**TG 18:1_18:1_22:3**

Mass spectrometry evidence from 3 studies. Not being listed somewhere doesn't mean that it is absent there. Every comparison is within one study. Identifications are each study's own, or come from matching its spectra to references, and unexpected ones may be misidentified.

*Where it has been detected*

bone (Homo sapiens) [1 study]
MIA PaCa-2 cells (Homo sapiens) [1 study]

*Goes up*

primary human subcutaneous white preadipocytes expanded in culture and differentiated into adipocytes; 3 days after induction of differentiation vs preadipocytes: 5.1-fold (n=3)